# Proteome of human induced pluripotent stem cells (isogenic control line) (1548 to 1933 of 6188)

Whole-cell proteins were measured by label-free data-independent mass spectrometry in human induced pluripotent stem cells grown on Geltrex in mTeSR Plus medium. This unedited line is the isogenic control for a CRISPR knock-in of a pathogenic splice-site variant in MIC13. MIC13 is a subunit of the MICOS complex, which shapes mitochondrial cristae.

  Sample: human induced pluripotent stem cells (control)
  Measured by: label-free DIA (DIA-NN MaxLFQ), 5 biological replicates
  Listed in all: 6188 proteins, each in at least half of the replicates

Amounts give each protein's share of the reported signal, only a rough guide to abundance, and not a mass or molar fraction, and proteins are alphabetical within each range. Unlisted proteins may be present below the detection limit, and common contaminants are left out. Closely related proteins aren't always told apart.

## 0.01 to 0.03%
gene	protein
ABCF2	ATP-binding cassette sub-family F member 2
ABI1	Abl interactor 1
ACAD8	Isobutyryl-CoA dehydrogenase, mitochondrial
ACAD9	Complex I assembly factor ACAD9, mitochondrial
ACOX1	Peroxisomal acyl-coenzyme A oxidase 1
ADD2	Beta-adducin
ADSS2	Adenylosuccinate synthetase isozyme 2
AKAP1	A-kinase anchor protein 1, mitochondrial
AKR1A1	Aldo-keto reductase family 1 member A1
ALG11	GDP-Man:Man(3)GlcNAc(2)-PP-Dol alpha-1,2-mannosyltransferase
ALPL	Alkaline phosphatase, tissue-nonspecific isozyme
ANXA7	Annexin A7
AP1G1	AP-1 complex subunit gamma-1
AP1G2	AP-1 complex subunit gamma-like 2
AP2M1	AP-2 complex subunit mu
APRT	Adenine phosphoribosyltransferase
ARID3A	AT-rich interactive domain-containing protein 3A
ARMC1	Armadillo repeat-containing protein 1
ARPC1B	Actin-related protein 2/3 complex subunit 1B
ARPC4	Actin-related protein 2/3 complex subunit 4
ARPC5	Actin-related protein 2/3 complex subunit 5
ATP1A3	Sodium/potassium-transporting ATPase subunit alpha-3
ATP2B4	Plasma membrane calcium-transporting ATPase 4
ATP5MF	ATP synthase F(0) complex subunit f, mitochondrial
ATP6V0D1	V-type proton ATPase subunit d 1
ATP6V1E1	V-type proton ATPase subunit E 1
ATRN	Attractin
AUH	Methylglutaconyl-CoA hydratase, mitochondrial
AURKAIP1	Small ribosomal subunit protein mS38
BCAM	Basal cell adhesion molecule
BCAS2	Pre-mRNA-splicing factor SPF27
BCR	Breakpoint cluster region protein
BET1	BET1 homolog
BMS1	Ribosome biogenesis protein BMS1 homolog
BPNT2	Golgi-resident adenosine 3',5'-bisphosphate 3'-phosphatase
BUD23	18S rRNA (guanine-N(7))-methyltransferase
BZW2	eIF5-mimic protein 1
CARM1	Histone-arginine methyltransferase CARM1
CARS1	Cysteine--tRNA ligase, cytoplasmic
CDCA7L	Cell division cycle-associated 7-like protein
CDK11B	Cyclin-dependent kinase 11B
CDK5RAP1	Mitochondrial tRNA methylthiotransferase CDK5RAP1
CERS6	Ceramide synthase 6
CHID1	Chitinase domain-containing protein 1
CHMP1B	Charged multivesicular body protein 1b
CHORDC1	Cysteine and histidine-rich domain-containing protein 1
CIAO1	Probable cytosolic iron-sulfur protein assembly protein CIAO1
CLCN7	H(+)/Cl(-) exchange transporter 7
COPS2	COP9 signalosome complex subunit 2
COTL1	Coactosin-like protein
COX20	Cytochrome c oxidase assembly protein COX20, mitochondrial
COX7A2	Cytochrome c oxidase subunit 7A2, mitochondrial
CRABP1	Cellular retinoic acid-binding protein 1
CSNK1A1	Casein kinase I isoform alpha
CSTF1	Cleavage stimulation factor subunit 1
CSTF3	Cleavage stimulation factor subunit 3
CTBP1	C-terminal-binding protein 1
CTR9	RNA polymerase-associated protein CTR9 homolog
CTSZ	Cathepsin Z
CUL1	Cullin-1
CWC27	Spliceosome-associated protein CWC27 homolog
DAGLB	Diacylglycerol lipase-beta
DCAKD	Dephospho-CoA kinase domain-containing protein
DDX24	ATP-dependent RNA helicase DDX24
DEGS1	Sphingolipid delta(4)-desaturase DES1
DHTKD1	2-oxoadipate dehydrogenase complex component E1
DHX29	ATP-dependent RNA helicase DHX29
DIAPH1	Protein diaphanous homolog 1
DLG3	Disks large homolog 3
DNM2	Dynamin-2
DNMT1	DNA (cytosine-5)-methyltransferase 1
EARS2	Nondiscriminating glutamyl-tRNA synthetase EARS2, mitochondrial
EWSR1	RNA-binding protein EWS
FAM241B	Protein FAM241B
FAT1	Protocadherin Fat 1
FSTL1	Follistatin-related protein 1
GNB4	Guanine nucleotide-binding protein subunit beta-4
GNG5	Guanine nucleotide-binding protein G(I)/G(S)/G(O) subunit gamma-5
GNL2	Nucleolar GTP-binding protein 2
GOLIM4	Golgi integral membrane protein 4
GOLM1	Golgi membrane protein 1
GPRC5B	G-protein coupled receptor family C group 5 member B
GRAMD1A	Protein Aster-A
GRB2	Growth factor receptor-bound protein 2
GTF3C1	General transcription factor 3C polypeptide 1
HIBCH	3-hydroxyisobutyryl-CoA hydrolase, mitochondrial
HMGCR	3-hydroxy-3-methylglutaryl-coenzyme A reductase
HSDL2	Hydroxysteroid dehydrogenase-like protein 2
HSPA2	Heat shock-related 70 kDa protein 2
HSPBP1	Hsp70-binding protein 1
IPO4	Importin-4
ITM2C	Integral membrane protein 2C
IWS1	Protein IWS1 homolog
KIF5B	Kinesin-1 heavy chain
KLC1	Kinesin light chain 1
KNOP1	Lysine-rich nucleolar protein 1
KPNA6	Importin subunit alpha-7
L1RE1	LINE-1 retrotransposable element ORF1 protein
LAMB1	Laminin subunit beta-1
LARP4	La-related protein 4
LCLAT1	Lysocardiolipin acyltransferase 1
LCP1	Plastin-2
LEMD3	Inner nuclear membrane protein Man1
LMNA	Prelamin-A/C
LRRN1	Leucine-rich repeat neuronal protein 1
LSM14B	Protein LSM14 homolog B
LYPLA1	Acyl-protein thioesterase 1
LYRM7	Complex III assembly factor LYRM7
MAD2L1	Mitotic spindle assembly checkpoint protein MAD2A
MAP1B	Microtubule-associated protein 1B
MAT2B	Methionine adenosyltransferase 2 subunit beta
MCAM	Cell surface glycoprotein MUC18
MCCC2	Methylcrotonoyl-CoA carboxylase beta chain, mitochondrial
MIA3	Transport and Golgi organization protein 1 homolog
MOB1B/MOB1A	MOB kinase activator 1B
MRPL2	Large ribosomal subunit protein uL2m
MRPL34	Large ribosomal subunit protein bL34m
MRPL48	Large ribosomal subunit protein mL48
MRPS24	Small ribosomal subunit protein uS3m
MRPS33	Small ribosomal subunit protein mS33
NAMPT	Nicotinamide phosphoribosyltransferase
NDUFA2	NADH dehydrogenase [ubiquinone] 1 alpha subcomplex subunit 2
NDUFA4	Cytochrome c oxidase subunit NDUFA4
NDUFA9	NADH dehydrogenase [ubiquinone] 1 alpha subcomplex subunit 9, mitochondrial
NDUFAF2	NADH dehydrogenase [ubiquinone] 1 alpha subcomplex assembly factor 2
NDUFB8	NADH dehydrogenase [ubiquinone] 1 beta subcomplex subunit 8, mitochondrial
NFS1	Cysteine desulfurase
NHERF2	Na(+)/H(+) exchange regulatory cofactor NHE-RF2
NME3	Nucleoside diphosphate kinase 3
NME4	Nucleoside diphosphate kinase, mitochondrial
NOB1	RNA-binding protein NOB1
NOP58	Nucleolar protein 58
NRAS	GTPase NRas
NSFL1C	NSFL1 cofactor p47
NUP37	Nucleoporin Nup37
NUP85	Nuclear pore complex protein Nup85
OCIAD2	OCIA domain-containing protein 2
OGDHL	2-oxoglutarate dehydrogenase-like, mitochondrial
ORC5	Origin recognition complex subunit 5
PAF1	RNA polymerase II-associated factor 1 homolog
PBDC1	Protein PBDC1
PCDH1	Protocadherin-1
PCNP	PEST proteolytic signal-containing nuclear protein
PCYOX1	Prenylcysteine oxidase 1
PDCD10	Programmed cell death protein 10
PDCD6IP	Programmed cell death 6-interacting protein
PEX3	Peroxisomal biogenesis factor 3
PGP	Glycerol-3-phosphate phosphatase
PHC1	Polyhomeotic-like protein 1
PI4K2A	Phosphatidylinositol 4-kinase type 2-alpha
PITRM1	Presequence protease, mitochondrial
PLBD2	Putative phospholipase B-like 2
PLK1	Serine/threonine-protein kinase PLK1
PLTP	Phospholipid transfer protein
PML	Protein PML
PNN	Pinin
POLA1	DNA polymerase alpha catalytic subunit
POLR1B	DNA-directed RNA polymerase I subunit RPA2
PPA2	Inorganic pyrophosphatase 2, mitochondrial
PPID	Peptidyl-prolyl cis-trans isomerase D
PPM1B	Protein phosphatase 1B
PQBP1	Polyglutamine-binding protein 1
PRPF31	U4/U6 small nuclear ribonucleoprotein Prp31
PUM1	Pumilio homolog 1
QPRT	Nicotinate-nucleotide pyrophosphorylase [carboxylating]
RAD50	DNA repair protein RAD50
RDH13	Retinol dehydrogenase 13
RER1	Protein RER1
RFC3	Replication factor C subunit 3
RFC4	Replication factor C subunit 4
RNF2	E3 ubiquitin-protein ligase RING2
RPA2	Replication protein A 32 kDa subunit
RPF2	Ribosome production factor 2 homolog
RPRD2	Regulation of nuclear pre-mRNA domain-containing protein 2
S100A14	Protein S100-A14
SEC23IP	SEC23-interacting protein
SEMA6A	Semaphorin-6A
SEPHS1	Selenide, water dikinase 1
SMARCA4	SWI/SNF-related matrix-associated actin-dependent regulator of chromatin subfamily A member 4
SMARCE1	SWI/SNF-related matrix-associated actin-dependent regulator of chromatin subfamily E member 1
SORL1	Sortilin-related receptor
SQSTM1	Sequestosome-1
SRP68	Signal recognition particle subunit SRP68
SRP72	Signal recognition particle subunit SRP72
STAT3	Signal transducer and activator of transcription 3
STRN	Striatin
TAF15	TATA-binding protein-associated factor 2N
TCEA1	Transcription elongation factor A protein 1
TM9SF4	Transmembrane 9 superfamily member 4
TMEM106B	Transmembrane protein 106B
TNKS1BP1	182 kDa tankyrase-1-binding protein
TPST2	Protein-tyrosine sulfotransferase 2
TRABD	TraB domain-containing protein
TRIM33	E3 ubiquitin-protein ligase TRIM33
TRMT1	tRNA (guanine(26)-N(2))-dimethyltransferase
TXNDC15	Thioredoxin domain-containing protein 15
TXNDC17	Thioredoxin domain-containing protein 17
UBE2M	NEDD8-conjugating enzyme Ubc12
UBXN1	UBX domain-containing protein 1
USP16	Ubiquitin carboxyl-terminal hydrolase 16
VARS2	Valine--tRNA ligase, mitochondrial
VCAN	Versican core protein
ZNF579	Zinc finger protein 579
ZNF638	Zinc finger protein 638

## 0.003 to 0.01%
gene	protein
ABCF1	ATP-binding cassette sub-family F member 1
ABHD10	Palmitoyl-protein thioesterase ABHD10, mitochondrial
ABHD11	sn-1-specific diacylglycerol lipase ABHD11
ACBD3	Golgi resident protein GCP60
ACIN1	Apoptotic chromatin condensation inducer in the nucleus
ADAM10	Disintegrin and metalloproteinase domain-containing protein 10
ADD3	Gamma-adducin
AHNAK	Neuroblast differentiation-associated protein AHNAK
AKAP8	A-kinase anchor protein 8
ANXA5	Annexin A5
AP1B1	AP-1 complex subunit beta-1
ARGLU1	Arginine and glutamate-rich protein 1
ASNS	Asparagine synthetase [glutamine-hydrolyzing]
ATL3	Atlastin-3
ATP2C1	Calcium-transporting ATPase type 2C member 1
BAX	Apoptosis regulator BAX
BRIX1	Ribosome biogenesis protein BRX1 homolog
CASP3	Caspase-3
CAT	Catalase
CBX3	Chromobox protein homolog 3
CCDC51	Mitochondrial potassium channel
CD151	CD151 antigen
CD59	CD59 glycoprotein
CDC20	Cell division cycle protein 20 homolog
CDC37	Hsp90 co-chaperone Cdc37
CDC73	Parafibromin
CDK12	Cyclin-dependent kinase 12
CDK4	Cyclin-dependent kinase 4
CGNL1	Cingulin-like protein 1
CHP1	Calcineurin B homologous protein 1
CISD2	CDGSH iron-sulfur domain-containing protein 2
CLPTM1	Putative lipid scramblase CLPTM1
CLU	Clusterin
COLGALT1	Procollagen galactosyltransferase 1
COPS7B	COP9 signalosome complex subunit 7b
COX18	Cytochrome c oxidase assembly protein COX18, mitochondrial
CPSF7	Cleavage and polyadenylation specificity factor subunit 7
CSTF2T	Cleavage stimulation factor subunit 2 tau variant
DARS2	Aspartate--tRNA ligase, mitochondrial
DCPS	m7GpppX diphosphatase
DCTN1	Dynactin subunit 1
DCTN2	Dynactin subunit 2
DDT	D-dopachrome decarboxylase
DDX20	Probable ATP-dependent RNA helicase DDX20
DDX47	Probable ATP-dependent RNA helicase DDX47
DDX50	ATP-dependent RNA helicase DDX50
DEK	Protein DEK
DFFA	DNA fragmentation factor subunit alpha
DHX36	ATP-dependent DNA/RNA helicase DHX36
DHX37	Probable ATP-dependent RNA helicase DHX37
DNAJC2	DnaJ homolog subfamily C member 2
EBP	3-beta-hydroxysteroid-Delta(8),Delta(7)-isomerase
ECE1	Endothelin-converting enzyme 1
EIF3J	Eukaryotic translation initiation factor 3 subunit J
EIF3M	Eukaryotic translation initiation factor 3 subunit M
EIF4A2	Eukaryotic initiation factor 4A-II
EIF5B	Eukaryotic translation initiation factor 5B
ELOA	Elongin-A
EPHB4	Ephrin type-B receptor 4
EXOSC10	Exosome complex component 10
FAM151A	Protein FAM151A
FBLN1	Fibulin-1
GAA	Lysosomal alpha-glucosidase
GATAD2A	Transcriptional repressor p66-alpha
GEMIN6	Gem-associated protein 6
GFPT2	Glutamine--fructose-6-phosphate aminotransferase [isomerizing] 2
GIPC1	PDZ domain-containing protein GIPC1
GNPDA1	Glucosamine-6-phosphate deaminase 1
GOLPH3	Golgi phosphoprotein 3
GOT1	Aspartate aminotransferase, cytoplasmic
GTF3C4	General transcription factor 3C polypeptide 4
GTPBP4	GTP-binding protein 4
GULP1	PTB domain-containing engulfment adapter protein 1
HARS1	Histidine--tRNA ligase, cytoplasmic
HNRNPLL	Heterogeneous nuclear ribonucleoprotein L-like
HSDL1	Inactive hydroxysteroid dehydrogenase-like protein 1
HUWE1	E3 ubiquitin-protein ligase HUWE1
IDE	Insulin-degrading enzyme
IMPA1	Inositol monophosphatase 1
IQGAP2	Ras GTPase-activating-like protein IQGAP2
IRF2BPL	Probable E3 ubiquitin-protein ligase IRF2BPL
ISYNA1	Inositol-3-phosphate synthase 1
JPT2	Jupiter microtubule associated homolog 2
KIF2C	Kinesin-like protein KIF2C
LEO1	RNA polymerase-associated protein LEO1
LETM1	Mitochondrial proton/calcium exchanger protein
LLGL1	Lethal(2) giant larvae protein homolog 1
LRBA	Lipopolysaccharide-responsive and beige-like anchor protein
LRRC40	Leucine-rich repeat-containing protein 40
LSM4	U6 snRNA-associated Sm-like protein LSm4
LYPLA2	Acyl-protein thioesterase 2
LYRM4	LYR motif-containing protein 4
MACF1	Microtubule-actin cross-linking factor 1, isoforms 1/2/3/4/5
MANBA	Beta-mannosidase
MAOA	Amine oxidase [flavin-containing] A
MAP2K2	Dual specificity mitogen-activated protein kinase kinase 2
MAP4K4	Mitogen-activated protein kinase kinase kinase kinase 4
MAPK8	Mitogen-activated protein kinase 8
METAP1	Methionine aminopeptidase 1
METTL13	eEF1A lysine and N-terminal methyltransferase
MIPEP	Mitochondrial intermediate peptidase
MPZL1	Myelin protein zero-like protein 1
MRPL28	Large ribosomal subunit protein bL28m
MRPL53	Large ribosomal subunit protein mL53
MRPL9	Large ribosomal subunit protein bL9m
MRPS15	Small ribosomal subunit protein uS15m
MRPS18C	Small ribosomal subunit protein bS18m
MRPS35	Small ribosomal subunit protein mS35
MRPS6	Small ribosomal subunit protein bS6m
MTMR11	Myotubularin-related protein 11
MYL9	Myosin regulatory light polypeptide 9
NAXE	NAD(P)H-hydrate epimerase
NENF	Neudesin
NIP7	60S ribosome subunit biogenesis protein NIP7 homolog
NMT1	Glycylpeptide N-tetradecanoyltransferase 1
NOC4L	Nucleolar complex protein 4 homolog
NUDT5	ADP-sugar pyrophosphatase
NUMB	Protein numb homolog
NUP188	Nucleoporin NUP188
NUP58	Nucleoporin p58/p45
NUTF2	Nuclear transport factor 2
NXF1	Nuclear RNA export factor 1
OCLN	Occludin
OGT	UDP-N-acetylglucosamine--peptide N-acetylglucosaminyltransferase 110 kDa subunit
P3H1	Prolyl 3-hydroxylase 1
PAFAH1B3	Platelet-activating factor acetylhydrolase IB subunit alpha1
PAK4	Serine/threonine-protein kinase PAK 4
PAWR	PRKC apoptosis WT1 regulator protein
PC	Pyruvate carboxylase, mitochondrial
PCMT1	Protein-L-isoaspartate(D-aspartate) O-methyltransferase
PDP1	[Pyruvate dehydrogenase [acetyl-transferring]]-phosphatase 1, mitochondrial
PFDN2	Prefoldin subunit 2
PFDN5	Prefoldin subunit 5
PITPNB	Phosphatidylinositol transfer protein beta isoform
PLOD1	Procollagen-lysine,2-oxoglutarate 5-dioxygenase 1
PLSCR1	Phospholipid scramblase 1
PNP	Purine nucleoside phosphorylase
POGLUT2	Protein O-glucosyltransferase 2
POLR2E	DNA-directed RNA polymerases I, II, and III subunit RPABC1
POLR2I	DNA-directed RNA polymerase II subunit RPB9
PPIG	Peptidyl-prolyl cis-trans isomerase G
PPP1R12A	Protein phosphatase 1 regulatory subunit 12A
PPP6C	Serine/threonine-protein phosphatase 6 catalytic subunit
PSEN1	Presenilin-1
PTGES2	Prostaglandin E synthase 2
PTPRF	Receptor-type tyrosine-protein phosphatase F
RAB43	Ras-related protein Rab-43
RAD21	Double-strand-break repair protein rad21 homolog
RBM28	RNA-binding protein 28
RDH14	Retinol dehydrogenase 14
RECQL5	ATP-dependent DNA helicase Q5
ROR1	Inactive tyrosine-protein kinase transmembrane receptor ROR1
RRP1	Ribosomal RNA processing protein 1 homolog A
S100A11	Protein S100-A11
SARAF	Store-operated calcium entry-associated regulatory factor
SART3	Spliceosome associated factor 3, U4/U6 recycling protein
SCAF4	SR-related and CTD-associated factor 4
SENP3	Sentrin-specific protease 3
SETDB1	Histone-lysine N-methyltransferase SETDB1
SLC7A6	Y+L amino acid transporter 2
SNRPB2	U2 small nuclear ribonucleoprotein B''
SNX3	Sorting nexin-3
STK26	Serine/threonine-protein kinase 26
SUSD2	Sushi domain-containing protein 2
TIMM17A	Mitochondrial import inner membrane translocase subunit Tim17-A
TMED3	Transmembrane emp24 domain-containing protein 3
TMUB1	Transmembrane and ubiquitin-like domain-containing protein 1
TRMT112	Multifunctional methyltransferase subunit TRM112-like protein
TRRAP	Transformation/transcription domain-associated protein
TSR1	Pre-rRNA-processing protein TSR1 homolog
TXNRD1	Thioredoxin reductase 1, cytoplasmic
UBE2Z	Ubiquitin-conjugating enzyme E2 Z
USP14	Ubiquitin carboxyl-terminal hydrolase 14
UTP20	Small subunit processome component 20 homolog
VBP1	Prefoldin subunit 3
VMA22	Vacuolar ATPase assembly protein VMA22
VPS4B	Vacuolar protein sorting-associated protein 4B
WBP11	WW domain-binding protein 11
WDFY1	WD repeat and FYVE domain-containing protein 1
YAP1	Transcriptional coactivator YAP1
YIPF6	Protein YIPF6
YLPM1	YLP motif-containing protein 1